Phenylalanyl-glutamic acid

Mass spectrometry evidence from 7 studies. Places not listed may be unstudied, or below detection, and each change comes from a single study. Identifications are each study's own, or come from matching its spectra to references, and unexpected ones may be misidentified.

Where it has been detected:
blood serum (Homo sapiens) | 3 studies
prostate (Homo sapiens) | 1 study
urine (Homo sapiens) | 1 study
cecal contents (Mus musculus) | 1 study
cecal contents (Mus musculus with Eggerthella lenta) | 1 study
large intestine contents (Mus musculus) | 1 study
large intestine contents (Mus musculus with Eggerthella lenta) | 1 study
small intestine contents (Mus musculus) | 1 study
small intestine contents (Mus musculus with Eggerthella lenta) | 1 study
gill (Palaemon serratus) | 1 study
gonad (Palaemon serratus) | 1 study
hepatopancreas (Palaemon serratus) | 1 study
cultured cells (Veillonella parvula) | 1 study
feces (microbial community with Homo sapiens) | 1 study

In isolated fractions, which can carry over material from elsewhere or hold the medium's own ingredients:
cultured cells, culture medium (Veillonella parvula) | 1 study

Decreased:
male vs female gonads, in gonads of adult male Palaemon serratus prawns vs gonads of adult female Palaemon serratus prawns: 1.8× (n=10)